## Zinc finger and BTB domain containing 8 opposite strand (ZBTB8OS) in Chlorocebus sabaeus

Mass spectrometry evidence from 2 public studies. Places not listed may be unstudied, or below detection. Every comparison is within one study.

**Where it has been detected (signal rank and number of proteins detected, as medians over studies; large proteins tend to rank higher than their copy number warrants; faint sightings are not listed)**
* Vero E6 cells (Chlorocebus sabaeus with Severe acute respiratory syndrome coronavirus 2) [no. 2700 of 6100 (1 study)]
* COS-7 cells [no. 3100 of 7900 (1 study)]
* Vero E6 cells [no. 3000 of 6100 (1 study)]